Title: Homo sapiens PSMA2 Proteasome subunit alpha type-2 (entries 1 to 243 of 1217)

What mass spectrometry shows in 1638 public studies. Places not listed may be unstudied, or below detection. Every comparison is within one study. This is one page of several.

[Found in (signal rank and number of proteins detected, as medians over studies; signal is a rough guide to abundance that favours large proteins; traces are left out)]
• hepatic progenitor cells  #92 of 3400 (1 study)
• IMR-90 cells  #180 of 7500 (1 study)
• hepatocyte-like cells  #150 of 3300 (1 study)
• DAOY cells  #200 of 5900 (2 studies, 200 to 210)
• CD8+ T cell clones  #160 of 2800 (1 study)
• BxPC-3 cells  #170 of 3300 (3 studies, 160 to 990)
• Mast97 cells  #280 of 8700 (1 study)
• SNU-475 cells  #95 of 1000 (1 study)
• ChiPS4 cells  #190 of 3900 (1 study)
• MAST109 cells  #310 of 8700 (1 study)
• CD4+ CAR-T cells  #250 of 5100 (1 study)
• MD55A3 cells  #310 of 7700 (1 study)
• skin organoid epidermis  #320 of 7100 (1 study)
• SK-MEL-147 cells  #340 of 8000 (1 study)
• intestinal epithelial cell monolayers  #280 of 5500 (1 study)
• QBI-293 cells  #320 of 7000 (1 study)
• KCNR cells  #360 of 8700 (1 study)
• Huh-7 Lunet cells  #200 of 2700 (1 study)
• stratum corneum  #230 of 3500 (1 study)
• IGROV1 cells  #280 of 5200 (1 study)
• KBM-7 cells  #360 of 7500 (1 study)
• CD8+ CAR-T cells  #340 of 6400 (1 study)
• SCaBER cells  #320 of 5400 (1 study)
• PSN1 cells  #410 of 8900 (1 study)
• NIH:OVCAR-3 cells  #310 of 4900 (1 study)
• mature monocyte-derived dendritic cells (Homo sapiens with human herpesvirus 2)  #280 of 3800 (1 study)
• cytotrophoblast progenitor cells  #240 of 2900 (1 study)
• SCC61 cells  #260 of 3300 (1 study)
• SW1463 cells  #420 of 8600 (1 study)
• organotypic epidermis  #380 of 6700 (1 study)
• Ramos cells  #310 of 4500 (5 studies, 290 to 500)
• pancreatic neuroendocrine neoplasm  #390 of 7000 (1 study)
• ES-2 cells  #330 of 4800 (1 study)
• BLM cells  #410 of 7700 (1 study)
• epithelial cells  #250 of 2900 (1 study)
• choroid plexus organoids  #380 of 6300 (1 study)
• patient-derived tumoroids  #390 of 6600 (1 study)
• monocyte-derived mature dendritic cells  #300 of 3900 (1 study)
• HEK293T cells (Homo sapiens with Severe acute respiratory syndrome coronavirus 2)  #350 of 5200 (1 study)
• HMy2.C1R cells  #430 of 7700 (1 study)
• memory T cells  #370 of 5500 (1 study)
• lymphoma cell lines  #480 of 9100 (1 study)
• KURAMOCHI cells  #360 of 5100 (1 study)
• DU145 cells  #400 of 6200 (2 studies, 320 to 470)
• 293T cells (Homo sapiens with Severe acute respiratory syndrome coronavirus 2)  #440 of 7600 (1 study)
• LS1034 cells  #450 of 7900 (1 study)
• VL-17A cells  #400 of 6100 (1 study)
• liver sinusoidal endothelial cells  #420 of 6800 (1 study)
• lymph node perfusate  #200 of 1500 (1 study)
• H4 neuroglioma cells  #300 of 3500 (1 study)
• SQ20B cells  #300 of 3200 (1 study)
• hTERT-BJ-5ta fibroblasts  #250 of 2300 (1 study)
• COR-L24 cells  #480 of 8500 (1 study)
• monocyte-derived mature dendritic cells (Homo sapiens with Human alphaherpesvirus 2)  #330 of 3900 (1 study)
• mature monocyte-derived dendritic cells  #330 of 3800 (1 study)
• lung adenocarcinoma cells  #400 of 5600 (3 studies, 310 to 1300)
• pancreatic cancer cell lines  #320 of 3500 (1 study)
• mature monocyte-derived dendritic cells (Homo sapiens with human herpesvirus 1)  #330 of 3800 (1 study)
• iPSC-derived endothelial cells  #440 of 6700 (1 study)
• A2780 cells  #440 of 6100 (4 studies, 270 to 650)
• Flp-In 293 cells  #490 of 7700 (1 study)
• vertebral bone marrow  #160 of 760 (1 study)
• trophectoderm-like cells  #530 of 8600 (1 study)
• iPSC-derived midbrain dopaminergic neurons  #470 of 6800 (2 studies, 380 to 570)
• A549 cells (Homo sapiens with Influenza B virus)  #430 of 5300 (1 study)
• 293T cells  #430 of 5400 (2 studies, 400 to 460)
• cultured cancer cells  #540 of 8300 (1 study)
• OVSAHO cells  #420 of 5000 (1 study)
• Ewing sarcoma cells  #510 of 7300 (1 study)
• HepAD38 cells  #400 of 4400 (1 study)
• Jurkat cells  #450 of 5600 (19 studies, middle half 320 to 640)
• small intestine epithelium  #180 of 890 (1 study)
• right ventricle myocardium  #310 of 2600 (1 study)
• JHOC-5 cells  #510 of 6900 (2 studies, 300 to 720)
• OE19 cells  #350 of 3200 (1 study)
• chronic lymphocytic leukemia cells  #380 of 3800 (3 studies, 350 to 750)
• H226 cells  #350 of 3100 (1 study)
• monocyte-derived mature dendritic cells (Homo sapiens with Human alphaherpesvirus 1)  #390 of 3900 (1 study)
• Huh1 cells  #480 of 5900 (2 studies, 430 to 530)
• SUM159PT cells  #470 of 5600 (6 studies, 400 to 2200)
• pericytes  #510 of 6500 (1 study)
• NCI-H1975 cells  #470 of 5500 (2 studies, 320 to 620)
• mobilized peripheral blood CD34+ cells  #580 of 8300 (1 study)
• MDA-MB-415 cells  #410 of 4000 (1 study)
• articular chondrocytes  #540 of 7200 (1 study)
• T cells  #400 of 3700 (7 studies, 140 to 740)
• RT-112 cells  #330 of 2600 (2 studies, 180 to 480)
• HT-1080 cells  #460 of 5000 (5 studies, 260 to 1200)
• H1299 cells  #560 of 7300 (3 studies, 340 to 800)
• OVCAR-8 cells  #510 of 6000 (3 studies, 400 to 1400)
• SNU-423 cells  #530 of 6600 (1 study)
• SaOS-2 cells  #550 of 7000 (1 study)
• colon cancer cells  #510 of 6100 (1 study)
• limbal epithelial stem cells  #420 of 4100 (1 study)
• NCI-H2030 cells  #500 of 5600 (2 studies, 480 to 510)
• hematopoietic stem cells  #390 of 3500 (1 study)
• mammary xenograft tumor (Homo sapiens with Mus musculus)  #600 of 8100 (1 study)
• olfactory neuroepithelial cells  #360 of 2900 (1 study)
• Calu-3 cells (Homo sapiens with Severe acute respiratory syndrome coronavirus 2)  #570 of 7400 (4 studies, 500 to 1800)
• DLD-1 cells  #410 of 3800 (9 studies, middle half 360 to 670)
• telencephalic organoids  #510 of 5900 (1 study)
• JSQ-3 cells  #380 of 3300 (1 study)
• U1 cells (Homo sapiens with Human immunodeficiency virus 1)  #540 of 6400 (1 study)
• iPSC-derived cardiomyocyte differentiation culture  #440 of 4400 (1 study)
• KM12SM cells  #550 of 6700 (1 study)
• HUVEC-CS cells  #520 of 5900 (1 study)
• LX-2 cells  #580 of 7300 (2 studies, 460 to 700)
• naive T cells  #500 of 5400 (1 study)
• HCC1937 cells  #430 of 4100 (1 study)
• UM-UC-3 cells  #440 of 4100 (2 studies, 300 to 570)
• OCI-AML3 cells  #450 of 4300 (3 studies, 210 to 890)
• blood  #320 of 2200 (2 studies, 300 to 340)
• bone marrow mesenchymal stem cells  #430 of 4000 (3 studies, 220 to 1200)
• Hep3B2.1-7 cells  #560 of 6600 (1 study)
• NT2-D1 cells  #480 of 4800 (1 study)
• CD4+ T cells  #500 of 5200 (4 studies, 340 to 2000)
• enteroids  #550 of 6300 (1 study)
• H9 embryonic stem cells  #470 of 4600 (1 study)
• A673 cells  #530 of 5900 (2 studies, 400 to 660)
• CaOV3 cells  #490 of 5000 (1 study)
• A1847 cells  #460 of 4400 (1 study)
• Huh7 xenograft tumor (Homo sapiens with Mus musculus)  #460 of 4400 (1 study)
• A431/CCKBR cells  #420 of 3500 (1 study)
• leukemic stem/progenitor cells  #630 of 7800 (1 study)
• MRC-5 cells  #420 of 3500 (1 study)
• patient-derived glioblastoma cells  #450 of 4100 (1 study)
• Calu-3 cells  #610 of 7400 (2 studies, 500 to 730)
• coronary artery endothelial cells  #450 of 3900 (4 studies, 260 to 500)
• melanoma  #620 of 7300 (3 studies, 340 to 1200)
• MKL-1 cells (Homo sapiens with Merkel cell polyomavirus)  #460 of 3900 (1 study)
• peripheral blood leukemia cells  #550 of 5600 (3 studies, 520 to 600)
• SK-MEL-239 cells  #500 of 4700 (1 study)
• HEK293T cells  #530 of 5100 (48 studies, middle half 410 to 820)
• KM12C cells  #610 of 6800 (1 study)
• RPE1 cells  #410 of 3000 (5 studies, 350 to 570)
• skin tumor  #600 of 6500 (1 study)
• HMEC-1 cells  #430 of 3300 (1 study)
• hepatic stellate cells  #590 of 6400 (1 study)
• MOLT-4 cells  #550 of 5600 (2 studies, 490 to 620)
• microglia  #630 of 7200 (1 study)
• SD-1 cells  #560 of 5700 (1 study)
• skin epidermis  #120 of 240 (1 study)
• upper respiratory tract swabs (Homo sapiens with Severe acute respiratory syndrome coronavirus 2)  #260 of 1200 (1 study)
• iPSC-derived astrocytes (Homo sapiens with JC polyomavirus)  #650 of 7600 (1 study)
• HEK293A cells  #500 of 4400 (1 study)
• SW480 cells  #600 of 6500 (9 studies, middle half 450 to 870)
• H4 cells  #540 of 5100 (1 study)
• teratoma  #440 of 3400 (1 study)
• imBMEP-A cells  #450 of 3500 (1 study)
• WM239A cells  #640 of 7200 (1 study)
• BT12 cells  #370 of 2400 (1 study)
• left atrium  #550 of 5300 (1 study)
• intermediate monocytes  #490 of 4100 (1 study)
• red blood cells  #170 of 520 (8 studies, middle half 140 to 190)
• LPS141 cells  #620 of 6600 (1 study)
• HUVEC  #600 of 6000 (7 studies, 380 to 1000)
• WM-266-4 cells  #380 of 2500 (1 study)
• internal thoracic artery endothelial cells  #420 of 3000 (1 study)
• U2OS cells  #540 of 5000 (19 studies, middle half 400 to 1200)
• LUHMES cells  #530 of 4700 (2 studies, 340 to 730)
• Huh7 cells (Homo sapiens with Zika virus)  #330 of 1800 (1 study)
• 3D bone model  #450 of 3300 (1 study)
• RD cells  #680 of 7700 (2 studies, 660 to 700)
• MelJuSo cells  #550 of 5000 (2 studies, 540 to 570)
• OECM-1 cells  #640 of 6700 (1 study)
• SK-MEL-2 cells  #630 of 6600 (1 study)
• colorectal cancer organoids  #530 of 4600 (4 studies, 280 to 1300)
• cartilage chondrocytes  #430 of 3100 (1 study)
• RCC4 cells  #620 of 6300 (1 study)
• reticulocytes  #270 of 1200 (1 study)
• EA.hy926 cells  #700 of 7900 (2 studies, 630 to 760)
• HEK293 cells  #580 of 5400 (53 studies, middle half 440 to 910)
• mammary epithelial and breast cancer cell lines  #520 of 4300 (1 study)
• BT-474 cells  #600 of 5800 (4 studies, 500 to 1800)
• A431 cells  #620 of 6200 (4 studies, 250 to 1100)
• induced pluripotent stem cells  #660 of 7000 (20 studies, middle half 520 to 750)
• Panc-1 cells  #590 of 5600 (8 studies, middle half 480 to 690)
• CHLA-266 cells  #420 of 2700 (1 study)
• THP-1 cells  #530 of 4400 (19 studies, middle half 460 to 620)
• THP-1 macrophages  #500 of 4000 (10 studies, middle half 400 to 720)
• LP-1 cells  #720 of 8100 (1 study)
• iPSC-derived neurons  #660 of 6800 (6 studies, 490 to 1100)
• HEK293 Flp-In cells  #740 of 8400 (1 study)
• PC-3 cells  #610 of 5800 (10 studies, middle half 520 to 730)
• MV4-11 cells  #640 of 6300 (6 studies, 330 to 970)
• CD34+ hematopoietic stem/progenitor cells  #670 of 7000 (1 study)
• EGI-1 cells  #610 of 5800 (1 study)
• NCI-H838 cells  #450 of 3100 (1 study)
• HSMM-C3 cells  #520 of 4100 (1 study)
• MIA PaCa-2 cells  #580 of 5100 (13 studies, middle half 480 to 730)
• infected red blood cells (Plasmodium falciparum with Homo sapiens)  #350 of 1900 (1 study)
• BEAS-2B cells  #580 of 5100 (2 studies, 380 to 780)
• pancreatic cancer cells  #640 of 6300 (3 studies, 230 to 1300)
• BJ-5ta cells  #650 of 6400 (1 study)
• AMO-1 cells  #510 of 3900 (2 studies, 420 to 600)
• H441 cells  #710 of 7600 (3 studies, 700 to 770)
• cardiac fibroblasts  #460 of 3200 (2 studies, 400 to 520)
• A375 cells  #620 of 5600 (16 studies, middle half 420 to 870)
• iPSC-derived astrocytes  #680 of 6800 (4 studies, 570 to 1900)
• Huh7 cells (Homo sapiens with SARS coronavirus)  #660 of 6500 (1 study)
• cerebral organoids  #610 of 5400 (9 studies, middle half 400 to 1000)
• SKOV3-IP1 cells  #660 of 6300 (1 study)
• vagina (microbial community with Homo sapiens)  #190 of 520 (1 study)
• oral squamous cell carcinoma  #560 of 4600 (1 study)
• A549 cells (Homo sapiens with Severe acute respiratory syndrome coronavirus 2)  #530 of 4100 (4 studies, 380 to 1000)
• BE(2)-C cells  #620 of 5400 (2 studies, 470 to 760)
• HFF-1 cells  #570 of 4700 (4 studies, 520 to 750)
• pancreatic stellate cells  #430 of 2600 (2 studies, 360 to 500)
• U-87 MG cells  #720 of 7400 (3 studies, 670 to 1300)
• LS180 cells  #880 of 11000 (1 study)
• MCF7-TR cells  #470 of 3100 (1 study)
• head and neck squamous cell carcinoma tumor  #810 of 9200 (1 study)
• B cells  #450 of 2900 (3 studies, 440 to 2700)
• SH-SY5Y cells  #720 of 7100 (15 studies, middle half 550 to 930)
• prostate cancer cells  #720 of 7100 (3 studies, 310 to 1000)
• fibroblasts  #650 of 5700 (6 studies, 340 to 2000)
• endothelial colony forming cells  #780 of 8300 (1 study)
• seminal plasma  #240 of 780 (1 study)
• PANC-1 and stellate cell co-culture  #400 of 2200 (1 study)
• iPS cells  #500 of 3400 (5 studies, 350 to 660)
• IMR-32 cells  #490 of 3200 (1 study)
• bone marrow mesenchymal progenitor cells  #510 of 3500 (1 study)
• HSC-6 cells  #490 of 3200 (1 study)
• SET-2 cells  #670 of 5900 (1 study)
• OV81.2 cells  #730 of 7200 (1 study)
• N/TERT keratinocytes  #590 of 4700 (1 study)
• neural progenitor cells  #660 of 5700 (5 studies, 500 to 940)
• low-grade serous ovarian carcinoma cell lines  #650 of 5500 (1 study)
• SK-MEL-28 cells  #730 of 7000 (2 studies, 630 to 830)
• monocytes  #470 of 2900 (4 studies, 440 to 670)
• A549-ACE2 cells (Homo sapiens with Severe acute respiratory syndrome-related coronavirus)  #660 of 5700 (1 study)
• PNT1A cells  #640 of 5300 (1 study)
• OE33 cells  #590 of 4600 (2 studies, 540 to 650)
• OSU-CLL cells  #260 of 840 (1 study)
• jejunal enterocytes  #690 of 6200 (1 study)
• HAP1 cells  #740 of 7000 (12 studies, middle half 580 to 890)
• LS174T cells  #610 of 4700 (2 studies, 450 to 760)
• SCC-25 cells  #500 of 3300 (1 study)
• OCI-AML2 cells  #640 of 5200 (2 studies, 390 to 890)
• A549 cells  #700 of 6200 (30 studies, middle half 560 to 860)
• breast cell lines  #430 of 2300 (1 study)
• BJ fibroblasts  #440 of 2500 (1 study)
• 3D intestinal model (Homo sapiens with Entamoeba histolytica)  #310 of 1200 (1 study)